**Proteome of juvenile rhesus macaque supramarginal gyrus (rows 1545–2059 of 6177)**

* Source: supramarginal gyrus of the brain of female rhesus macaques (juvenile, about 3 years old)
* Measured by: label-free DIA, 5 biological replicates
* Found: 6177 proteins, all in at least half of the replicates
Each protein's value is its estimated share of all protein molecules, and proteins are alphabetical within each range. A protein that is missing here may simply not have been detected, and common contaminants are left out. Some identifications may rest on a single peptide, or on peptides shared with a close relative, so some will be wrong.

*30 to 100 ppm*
* A0A1D5Q0R1
* A0A1D5Q1D2
* A0A1D5Q335
* A0A1D5Q5D5
* A0A1D5Q622
* A0A1D5Q7L0
* A0A1D5Q808
* A0A1D5Q933
* A0A1D5QA97
* A0A1D5QD87
* A0A1D5QE69
* A0A1D5QEX3
* A0A1D5QF29
* A0A1D5QF56
* A0A1D5QFG0
* A0A1D5QJ98
* A0A1D5QKM8
* A0A1D5QL88
* A0A1D5QNC7
* A0A1D5QPG0
* A0A1D5QR26
* A0A1D5QSH8 MICOS complex subunit MIC13
* A0A1D5QV07
* A0A1D5QY25
* A0A1D5R0F8
* A0A1D5R1H6
* A0A1D5R2B1
* A0A1D5R3Q2
* A0A1D5R6H8
* A0A1D5R848
* A0A1D5RB04
* A0A1D5RB13
* A0A1D5RC58
* A0A1D5RDC1
* A0A1D5RF77
* A0A1D5RFW3
* A0A1D5RL54
* AAAS Aladin
* AASDHPPT L-aminoadipate-semialdehyde dehydrogenase-phosphopantetheinyl transferase
* ABHD16A Phosphatidylserine lipase ABHD16A
* ACADVL Very long-chain specific acyl-CoA dehydrogenase, mitochondrial
* ACOT9 Acyl-CoA thioesterase 9
* AGFG1 Arf-GAP domain and FG repeat-containing protein 1
* AGPAT5 1-acyl-sn-glycerol-3-phosphate acyltransferase epsilon
* AGRN Agrin
* AJM1 Apical junction component 1 homolog
* AK3 Adenylate kinase 3
* ALDH1L1 10-formyltetrahydrofolate dehydrogenase
* ALDH1L2 10-formyltetrahydrofolate dehydrogenase
* ANP32A Acidic leucine-rich nuclear phosphoprotein 32 family member
* APEH Acylamino-acid-releasing enzyme
* APEX1 DNA repair nuclease/redox regulator APEX1
* ARF6 ADP-ribosylation factor 6
* ARHGAP26 Rho GTPase-activating protein 26
* ARHGAP44 Rho GTPase-activating protein 44
* ARL2 ADP-ribosylation factor-like protein 2
* ARL6IP1 ARL6 interacting reticulophagy regulator 1
* ASAH1 Acid ceramidase
* ATAD1 Outer mitochondrial transmembrane helix translocase
* ATAT1 Alpha-tubulin N-acetyltransferase 1
* ATG101 Autophagy-related protein 101
* ATL2 Atlastin GTPase 2
* ATP6V0D2 V-type proton ATPase subunit
* ATP6V1G1 V-type proton ATPase subunit G
* ATXN2L Ataxin 2 like
* B5AP88 GAT3
* BCAS3 BCAS3 microtubule associated cell migration factor
* BCAT1 Branched-chain-amino-acid aminotransferase
* BRI3BP BRI3-binding protein
* C1H1orf146 BTB/POZ domain-containing protein 8
* CACNB4 Voltage-dependent L-type calcium channel subunit beta-4
* CAMKK1 calcium/calmodulin-dependent protein kinase
* CAND2 Cullin-associated NEDD8-dissociated protein 2 isoform 1
* CCAR2 Cell cycle and apoptosis regulator 2
* CCK Cholecystokinin
* CDC42BPB Serine/threonine-protein kinase MRCK beta
* CEP104 Centrosomal protein of 104 kDa
* CEPT1 Choline/ethanolaminephosphotransferase 1
* CHMP1B Charged multivesicular body protein 1b
* CHP1 Calcineurin like EF-hand protein 1
* CISD2 CDGSH iron-sulfur domain-containing protein 2
* CIT Citron Rho-interacting kinase
* CLSTN1 Beta-catenin-interacting protein 1
* CMC2 COX assembly mitochondrial protein
* COASY Bifunctional coenzyme A synthase
* COPA Coatomer subunit alpha
* COPS5 COP9 signalosome complex subunit 5
* COPS6 COP9 signalosome complex subunit 6
* COQ6 Ubiquinone biosynthesis monooxygenase COQ6, mitochondrial
* CROCC Ciliary rootlet coiled-coil, rootletin
* CSDE1 Cold shock domain-containing protein E1
* CSE1L Exportin-2
* CSNK1D non-specific serine/threonine protein kinase
* CUL1 Cullin-1
* CXADR CXADR Ig-like cell adhesion molecule
* CYFIP1 Cytoplasmic FMR1-interacting protein 1 isoform a
* CYRIA CYFIP related Rac1 interactor A
* CZIB CXXC motif containing zinc binding protein
* DDAH2 DDAH family member 2, ADMA-independent
* DHRS11 Dehydrogenase/reductase SDR family member 11
* DMAC2L ATP synthase subunit s, mitochondrial
* DNAJA3 DnaJ homolog subfamily A member 3, mitochondrial
* DNAJB2 DnaJ heat shock protein family (Hsp40) member B2
* DNAJB4 DnaJ heat shock protein family (Hsp40) member B4
* DNAJB6 DnaJ heat shock protein family (Hsp40) member B6
* DNAJC11 DnaJ heat shock protein family (Hsp40) member C11
* DNAJC19 Mitochondrial import inner membrane translocase subunit TIM14
* DPP10 Dipeptidyl peptidase like 10
* DTD1 D-aminoacyl-tRNA deacylase
* DTNA Dystrobrevin
* DYNC1I2 Cytoplasmic dynein 1 intermediate chain 2
* DYNLT3 Dynein light chain Tctex-type 3
* EDF1 Endothelial differentiation-related factor 1
* EFHA2 EF-hand domain-containing family member A2
* EGK_01687 40S ribosomal protein S25
* EGK_01867 Laminin subunit gamma-1
* EGK_03872 Protein phosphatase 1H
* EGK_04303 CAP-Gly domain-containing protein
* EGK_05023 EARP and GARP complex-interacting protein 1
* EGK_06529 Tripeptidyl-peptidase 1
* EGK_09713 Asparagine--tRNA ligase, cytoplasmic
* EGK_10578 Delta(3,5)-Delta(2,4)-dienoyl-CoA isomerase, mitochondrial
* EGK_10696 IRG-type G domain-containing protein
* EGK_10871 U1 small nuclear ribonucleoprotein 70 kDa
* EGK_11038 Leukocyte receptor cluster member 4
* EGK_12054 Coatomer subunit beta'
* EGK_12965 AP-1 complex subunit gamma
* EGK_13980 Piccolo presynaptic cytomatrix protein
* EGK_14307 Protein disulfide-isomerase
* EGK_14912 Tubulin-specific chaperone C
* EGK_15541 VPS10 domain-containing receptor SorCS2
* EGK_15643 Phosphopentomutase
* EGK_16573 Transportin-1
* EGK_17808 Aggrecan core protein
* EGK_19765 small monomeric GTPase
* EGK_19944 Phosphoglycerate mutase
* EGK_21107 FAM50A/XAP5 C-terminal domain-containing protein
* EI24 EI24 autophagy associated transmembrane protein
* EIF2B1 Translation initiation factor eIF2B subunit alpha
* EIF2S1 Eukaryotic translation initiation factor 2 subunit 1
* EIF2S3 protein-synthesizing GTPase
* EIF5A Eukaryotic translation initiation factor 5A
* ENDOD1 Endonuclease domain containing 1
* EPRS Bifunctional glutamate/proline--tRNA ligase
* ERI3 ERI1 exoribonuclease 3
* ERMN Ermin
* ESYT1 Extended synaptotagmin-1
* ESYT2 Extended synaptotagmin-2
* EXOC4 Exocyst complex component Sec8
* EXOC7 Exocyst complex component 7
* F6PTV9
* F6QXH9
* F6RSH7
* F6S2N2
* F6SHW5
* F6TG20
* F6VSH3
* F6W0F3 Large ribosomal subunit protein eL34
* F6WIP3
* F6WLR7
* F6XFK1
* F6YW79
* F6Z628
* F7AD80
* F7ADC4
* F7D0N2
* F7DIR5
* F7ERJ8
* F7F4P7
* F7G2S7
* F7GF27
* F7GME2
* F7GTZ5
* F7GUM1
* F7GWY2
* F7GX08
* F7H802
* F7HGE0
* F7HLH9
* F7HQL2
* FAHD1 Oxaloacetate tautomerase FAHD1, mitochondrial
* FAM162A Protein FAM162A
* FAM210A Protein FAM210A
* FAM82A2 Regulator of microtubule dynamics protein 3
* FARP1 FERM, ARHGEF and pleckstrin domain-containing protein 1
* FERMT2 Fermitin family homolog 2 isoform 2
* FGA Fibrinogen alpha chain
* FGF12 Fibroblast growth factor
* FUBP1 Far upstream element-binding protein 1
* GABRG2 Gamma-aminobutyric acid receptor subunit gamma-2
* GAD1 Glutamate decarboxylase 1
* GADD45GIP1 Large ribosomal subunit protein mL64
* GCLC Glutamate--cysteine ligase
* GDAP1L1 Ganglioside induced differentiation associated protein 1 like 1
* GGCT Gamma-glutamylcyclotransferase
* GMPR2 GMP reductase
* GMPS GMP synthase [glutamine-hydrolyzing]
* GNAI3 G protein subunit alpha i3
* GNG12 Guanine nucleotide-binding protein subunit gamma
* GPS1 COP9 signalosome complex subunit 1
* GRHPR Glyoxylate reductase/hydroxypyruvate reductase
* GRIA3 Glutamate receptor
* GRPEL1 GrpE protein homolog
* GSPT1 Eukaryotic peptide chain release factor GTP-binding subunit ERF3A isoform 1
* GSS Glutathione synthetase
* GYG1 glycogenin glucosyltransferase
* H9ET67
* H9FN79
* H9FQY5
* H9G2J7
* HARS2 histidine--tRNA ligase
* HIBADH 3-hydroxyisobutyrate dehydrogenase
* HINT2 Histidine triad nucleotide binding protein 2
* HINT3 Adenosine 5'-monophosphoramidase HINT3
* HNRNPLL Heteroous nuclear ribonucleoprotein L like
* HSDL1 Inactive hydroxysteroid dehydrogenase-like protein 1
* HSDL2 Hydroxysteroid dehydrogenase-like protein 2
* HYCC2 Hyccin PI4KA lipid kinase complex subunit 2
* IARS Isoleucine--tRNA ligase, cytoplasmic
* INPP4A Inositol polyphosphate-4-phosphatase type I A
* ISCU Iron-sulfur cluster assembly enzyme ISCU
* JAM3 Junctional adhesion molecule C
* JPT1 Jupiter microtubule associated homolog 1
* KARS Lysine--tRNA ligase
* KCNMA1 Calcium-activated potassium channel subunit alpha-1
* KHDRBS3 KH RNA binding domain containing, signal transduction associated 3
* KIAA0513 KIAA0513
* KLC4 Kinesin light chain
* KYAT3 Kynurenine--oxoglutarate transaminase 3
* LAMB2 Laminin subunit beta-2
* LCMT1 Leucine carboxyl methyltransferase 1
* LHPP Phospholysine phosphohistidine inorganic pyrophosphate phosphatase
* LLGL1 Lethal(2) giant larvae protein homolog 1
* LMNB1 Lamin B1
* LMO7 LIM domain 7
* LOC100430319 Alpha-2-macroglobulin
* LOC100430373 Peptidyl-prolyl cis-trans isomerase
* LOC705696 Eukaryotic translation initiation factor 3 subunit C
* LOC717595 Metaxin-1
* LRRC59 Leucine-rich repeat-containing protein 59
* LSM12 LSM12 homolog
* LYPLA2 palmitoyl-protein hydrolase
* LYSMD1 LysM and putative peptidoglycan-binding domain-containing protein 1
* MACF1 Microtubule actin crosslinking factor 1
* MACROD2 Mono-ADP ribosylhydrolase 2
* MAP2K2 Dual specificity mitogen-activated protein kinase kinase 2
* MAP7D1 MAP7 domain-containing protein 1
* MARK2 Serine/threonine-protein kinase MARK2
* MAT2B Methionine adenosyltransferase 2 subunit beta
* MDC1 Mediator of DNA damage checkpoint 1
* ME1 Malic enzyme
* MECP2 Methyl-CpG-binding protein 2
* MFF Mitochondrial fission factor
* MFSD4A Major facilitator superfamily domain-containing protein 4A
* MGST2 Microsomal glutathione S-transferase 2
* MIEN1 Migration and invasion enhancer 1
* MINK1 non-specific serine/threonine protein kinase
* MPP1 55 kDa erythrocyte membrane protein
* MRAS Muscle RAS onco homolog
* MTCL3 MTCL family member 3
* MTURN Maturin
* MUT Methylmalonyl-CoA mutase, mitochondrial
* MYEF2 Myelin expression factor 2
* MYL6B Myosin light chain 6B
* NDRG1 N-myc downstream regulated 1
* NEK7 NEK6-subfamily protein kinase
* NGEF Ephexin-1
* NPM1 Nucleophosmin
* NRXN3 Neurexin-3
* NT5DC3 5'-nucleotidase domain containing 3
* NUDT4 diphosphoinositol-polyphosphate diphosphatase
* OPLAH 5-oxoprolinase, ATP-hydrolysing
* OSBP Oxysterol-binding protein
* PACS1 Phosphofurin acidic cluster sorting protein 1
* PBLD Phenazine biosynthesis-like domain-containing protein
* PCCB Propionyl-CoA carboxylase beta chain, mitochondrial
* PCDH9 Protocadherin 9
* PCYT1A choline-phosphate cytidylyltransferase
* PDCD5 Programmed cell death protein 5
* PDK3 Protein-serine/threonine kinase
* PEX14 Peroxisomal membrane protein PEX14
* PFKL ATP-dependent 6-phosphofructokinase
* PLAA Phospholipase A-2-activating protein
* PLCD1 Phospholipase C delta 1
* PMM2 Phosphomannomutase
* POR NADPH--cytochrome P450 reductase
* PPIL1 Peptidyl-prolyl cis-trans isomerase
* PPP2R2D Serine/threonine-protein phosphatase 2A 55 kDa regulatory subunit B
* PREPL Prolyl endopeptidase
* PRMT5 Protein arginine N-methyltransferase 5
* PSMC4 26S proteasome regulatory subunit 6B
* PSMC5 26S proteasome regulatory subunit 8
* PSMD1 26S proteasome non-ATPase regulatory subunit 1
* PSMD7 26S proteasome non-ATPase regulatory subunit 7
* PSMD8 26S proteasome non-ATPase regulatory subunit 8
* PTGFRN Prostaglandin F2 receptor negative regulator
* PTPN9 Tyrosine-protein phosphatase non-receptor type 9
* RAB22A RAB22A, member RAS onco family
* RAB8A small monomeric GTPase
* RABIF Guanine nucleotide exchange factor MSS4
* RANBP2 E3 SUMO-protein ligase RanBP2
* RCAN2 Calcipressin-2
* RCN2 Reticulocalbin-3
* REEP1 Receptor expression-enhancing protein
* RHOG Rho-related GTP-binding protein RhoG
* RIMS1 Regulating synaptic membrane exocytosis 1
* RPL8 Large ribosomal subunit protein uL2
* RPN2 Dolichyl-diphosphooligosaccharide--protein glycosyltransferase subunit 2
* RRAS RAS related
* SACM1L Phosphatidylinositol-3-phosphatase SAC1
* SAFB Scaffold attachment factor B1 isoform 3
* SDR39U1 Epimerase family protein SDR39U1
* SEC31A Protein transport protein Sec31A
* SF3B1 Splicing factor 3B subunit 1
* SHISA7 Shisa family member 7
* SLC12A2 Solute carrier family 12 member 2
* SLC16A7 Monocarboxylate transporter 2
* SLC27A4 Arachidonate--CoA ligase
* SLC39A3 DIRAS family GTPase 1
* SLC6A8 Transporter
* SLIT1 Slit homolog 1 protein
* SLK non-specific serine/threonine protein kinase
* SND1 Staphylococcal nuclease domain-containing protein
* SNX27 Sorting nexin-27
* SNX4 Sorting nexin-4
* SNX5 Sorting nexin
* SORBS2 Sorbin and SH3 domain containing 2
* SPR Sepiapterin reductase
* SRGAP3 SLIT-ROBO Rho GTPase activating protein 3
* SRSF4 Serine and arginine rich splicing factor 4
* SSB La ribonucleoprotein
* STAM Signal transducing adapter molecule 1
* STUB1 E3 ubiquitin-protein ligase CHIP
* STXBP5L Syntaxin-binding protein 5-like
* SYT7 Synaptotagmin-7
* TARS1 threonine--tRNA ligase
* TBC1D24 TBC1 domain family member 24
* TBC1D8B TBC1 domain family member 8B
* TMEM11 Transmembrane protein 11
* TMEM33 Transmembrane protein 33
* TMOD1 Tropomodulin-1
* TMPO Thymopoietin
* TP53I3 Quinone oxidoreductase PIG3 isoform 1
* TPM4 Tropomyosin 4
* TRAPPC3 Trafficking protein particle complex subunit
* TRAPPC6B Trafficking protein particle complex subunit 6B
* TRIM28 Transcription intermediary factor 1-beta
* TSFM Elongation factor Ts, mitochondrial
* TSN Translin
* TWF1 Twinfilin-1
* UBE2I Ubiquitin conjugating enzyme E2 I
* UNC13A Unc-13 homolog A
* USO1 General vesicular transport factor p115
* USP11 ubiquitinyl hydrolase 1
* VPS26A VPS26, retromer complex component A
* WASF3 Wiskott-Aldrich syndrome protein family member
* WBP2 WW domain binding protein 2
* WDR33 pre-mRNA 3' end processing protein WDR33
* WDR37 WD repeat-containing protein 37
* WIPF2 WAS/WASL-interacting protein family member 2
* XPO1 Exportin-1
* YKT6 Synaptobrevin homolog YKT6
* ZADH2 15-oxoprostaglandin 13-reductase
* ZYX Zyxin

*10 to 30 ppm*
* A0A1D5Q0D8
* A0A1D5Q1J8
* A0A1D5Q6M9
* A0A1D5Q7E8
* A0A1D5Q8T7
* A0A1D5Q9E7
* A0A1D5QD51
* A0A1D5QDY6
* A0A1D5QEU0
* A0A1D5QFL2
* A0A1D5QFW7
* A0A1D5QG24
* A0A1D5QIV8
* A0A1D5QMQ5
* A0A1D5QTL0
* A0A1D5QWM5
* A0A1D5R483
* A0A1D5R708
* A0A1D5R9A4
* A0A1D5RA64
* A0A1D5REF1
* ACSBG1 Long-chain-fatty-acid--CoA ligase ACSBG1
* ACSL3 long-chain-fatty-acid--CoA ligase
* ACTR1B Actin related protein 1B
* ADK Adenosine kinase
* ADO 2-aminoethanethiol dioxygenase
* ADSS2 Adenylosuccinate synthetase isozyme 2
* AGAP1 Arf-GAP with GTPase, ANK repeat and PH domain-containing protein 1
* AHNAK2 Protein AHNAK2
* AKR1A1 Aldo-keto reductase family 1 member A1
* AKR7L Aldo-keto reductase family 7, member A2 (aflatoxin aldehyde reductase)
* ANKMY2 Ankyrin repeat and MYND domain-containing protein 2
* ANP32B Acidic leucine-rich nuclear phosphoprotein 32 family member
* AP3S1 AP-3 complex subunit sigma-1
* BTF3L4 Transcription factor BTF3
* C7orf44 Cytochrome c oxidase assembly factor 1 homolog
* CAT Catalase
* CCBL1 Kynurenine--oxoglutarate transaminase 1
* CHCHD6 Coiled-coil-helix-coiled-coil-helix domain containing 6
* CLASP1 CLIP-associating protein 1
* CNN3 Calponin
* COL1A2 Collagen alpha-2(I) chain
* CPNE4 Copine-4
* CRYL1 L-gulonate 3-dehydrogenase
* D2HGDH D-2-hydroxyglutarate dehydrogenase, mitochondrial
* DBT Dihydrolipoamide acetyltransferase component of pyruvate dehydrogenase complex
* DHX15 ATP-dependent RNA helicase DHX15
* DNPEP Aspartyl aminopeptidase
* EGK_00434 Sodium/hydrogen exchanger
* EGK_02574 Syntaphilin
* EGK_04130 Thioredoxin reductase 1, cytoplasmic
* EGK_04326 GOLD domain-containing protein
* EGK_05989 Dr1-associated corepressor
* EGK_08824 Phosphoinositide phospholipase C
* EGK_12664 Double C2-like domain-containing protein
* EGK_13094 L-type amino acid transporter 1
* EGK_14008 Mitochondrial-processing peptidase subunit beta
* EGK_15656 Large ribosomal subunit protein uL6
* EGK_16293 Sorbin and SH3 domain-containing protein 2
* EGK_16900 Lysine-specific demethylase
* EIF3A Eukaryotic translation initiation factor 3 subunit A
* EIF3D Eukaryotic translation initiation factor 3 subunit D
* ERLIN2 Erlin
* F6T360
* F6TM49
* F6WB73
* F6Z6Q9
* F6ZD52
* F7CDQ0
* F7CKN8
* F7EVM9
* F7GXQ7
* F7H4L0
* F7HC54
* FGB Fibrinogen beta chain
* GGA3 Golgi associated, gamma adaptin ear containing, ARF binding protein 3
* GLRX3 Glutaredoxin-3
* GRIA1 Glutamate receptor
* H9H2V9 Ig-like domain-containing protein
* HM13 Histocompatibility minor 13
* HP1BP3 Heterochromatin protein 1-binding protein 3
* HSP90AA1 Heat shock protein HSP 90-alpha isoform 2
* HUWE1 E3 ubiquitin-protein ligase HUWE1
* JAKMIP3 Janus kinase and microtubule interacting protein 3
* KALRN Kalirin
* KCNQ2 Potassium voltage-gated channel subfamily KQT member 2 isoform b
* KIF3B Kinesin-like protein
* LSM3 U6 snRNA-associated Sm-like protein LSm3
* LSM7 U6 snRNA-associated Sm-like protein LSm7
* MARS1 Methionine--tRNA ligase, cytoplasmic
* MRRF Ribosome-recycling factor, mitochondrial
* MTDH Metadherin
* MTFR1L Mitochondrial fission regulator
* NAE1 NEDD8-activating enzyme E1 regulatory subunit
* NAGK N-acetyl-D-glucosamine kinase
* NBEA Neurobeachin
* NDUFA1 NADH dehydrogenase [ubiquinone] 1 alpha subcomplex subunit 1
* NDUFV3 NADH:ubiquinone oxidoreductase subunit V3
* NIF3L1 NIF3-like protein 1
* NLGN3 Neuroligin 3
* NPLOC4 Nuclear protein localization protein 4 homolog
* NPTXR Neuronal pentraxin receptor
* NRAS small monomeric GTPase
* NTRK2 Tyrosine-protein kinase receptor
* NUDT21 Cleavage and polyadenylation specificity factor subunit 5
* OGA Protein O-GlcNAcase
* PDCD10 Programmed cell death 10
* PITPNB Phosphatidylinositol transfer protein beta isoform
* PITPNM1 Membrane-associated phosphatidylinositol transfer protein 1 isoform a
* PLXNB1 Plexin-B1
* PMPCA Mitochondrial-processing peptidase subunit alpha
* PTCD2 Pentatricopeptide repeat-containing protein 2, mitochondrial
* PTCD3 Small ribosomal subunit protein mS39
* PTPN23 Tyrosine-protein phosphatase non-receptor type 23
* PTPRS Receptor-type tyrosine-protein phosphatase S
* RAB39B RAB39B, member RAS onco family
* RARS1 Arginine--tRNA ligase, cytoplasmic
* RBBP4 RB binding protein 4, chromatin remodeling factor
* RBBP9 Serine hydrolase RBBP9
* RELCH RAB11-binding protein RELCH
* RGN Regucalcin
* RGS7BP Regulator of G protein signaling 7 binding protein
* RMND1 Required for meiotic nuclear division 1 homolog
* RTN4IP1 NAD(P)H oxidoreductase RTN4IP1, mitochondrial
* RTN4RL2 Reticulon-4 receptor-like 2
* SCAMP3 Secretory carrier-associated membrane protein
* SEC22B Vesicle-trafficking protein SEC22b
* SF3B3 Splicing factor 3B subunit 3
* SH2B1 Calcium-transporting ATPase
* SLC25A1 Tricarboxylate transport protein, mitochondrial
* SLC7A11 Cystine/glutamate transporter
* SLC9A6 Sodium/hydrogen exchanger
* SNX2 Sorting nexin-2
* SPTAN1 Spectrin alpha chain, non-erythrocytic 1
* SRC Tyrosine-protein kinase
* SRP14 Signal recognition particle 14 kDa protein
* STXBP6 Syntaxin-binding protein 6
* TAOK1 non-specific serine/threonine protein kinase
* TBC1D10B TBC1 domain family member 10B
* THEM4 Acyl-coenzyme A thioesterase THEM4
* THOP1 Thimet oligopeptidase
* THTPA Thiamine-triphosphatase
* TXN2 Thioredoxin, mitochondrial
* TXNRD2 thioredoxin-disulfide reductase (NADPH)
* UBA2 SUMO-activating enzyme subunit 2
* VPS13A Vacuolar protein sorting 13 homolog A
* VPS51 Vacuolar protein sorting-associated protein 51 homolog
* VPS52 Vacuolar protein sorting-associated protein 52 homolog
* WIPI2 WD repeat domain phosphoinositide-interacting protein 2
* XPO7 Exportin-7
* ZC2HC1A Zinc finger C2HC domain-containing protein 1A